**Staphylococcus aureus SAUSA300_1226 (Homoserine dehydrogenase) [A0A0H2XHR4]**

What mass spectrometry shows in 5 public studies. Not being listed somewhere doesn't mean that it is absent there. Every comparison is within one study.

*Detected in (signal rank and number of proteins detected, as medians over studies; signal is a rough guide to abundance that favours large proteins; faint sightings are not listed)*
cultured cells  no. 660 of 1700 (4 studies, 470 to 1000)

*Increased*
Staphylococcus aureus USA300 Lac (JE2) cells; 6 µM L15 (5 h) vs DMSO: 2.1× (n=4)
Staphylococcus aureus JE2 (MRSA) cultures grown on agar; growth on bovine serum vs growth on BHI: 220× (n=5)
Staphylococcus aureus JE2 (MRSA) cultures grown on agar; growth in milk vs growth on BHI: 57× (n=5)

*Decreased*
secreted proteins from Staphylococcus aureus USA300 LAC cultures grown in TSB; 6 h vs 3 h of growth: 1.8× (n=4)
Staphylococcus aureus JE2 (MRSA) cultures grown on agar; growth in milk vs growth on bovine serum: 3.4× (n=5)